# Feruloylquinic acid

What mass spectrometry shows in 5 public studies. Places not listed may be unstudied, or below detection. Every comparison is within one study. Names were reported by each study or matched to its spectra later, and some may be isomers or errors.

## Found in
- edible part (Daucus carota)	1 study
- cecum (Mus musculus with Escherichia coli)	1 study
- cecum (Mus musculus)	1 study
- mid small intestine contents (Mus musculus)	1 study
- distal small intestine contents (Mus musculus)	1 study
- flag leaf (Oryza sativa)	1 study
- feces (microbial community with Homo sapiens)	1 study

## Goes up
- luminal contents of the cecum of C57BL/6 mice | amoxicillin vs vehicle | 21× (n=6)
- luminal contents of the colon of C57BL/6 mice | amoxicillin vs vehicle | 15× (n=5)
- luminal contents of the distal small intestine of C57BL/6 mice | amoxicillin vs vehicle | 8.3× (n=6)